Oryza sativa Peptidase C1A papain C-terminal domain-containing protein (OsJ_17999)

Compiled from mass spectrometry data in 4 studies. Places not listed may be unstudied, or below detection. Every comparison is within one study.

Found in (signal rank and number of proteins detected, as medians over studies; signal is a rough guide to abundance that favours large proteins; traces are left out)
- leaf [#840 of 7800 (3 studies, 420 to 1800)]
- seed [#1800 of 6000 (1 study)]
- cultured cells [#1200 of 1900 (1 study)]

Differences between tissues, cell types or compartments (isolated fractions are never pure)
- Oryza sativa | seed vs leaf | 4.8× lower (n=3)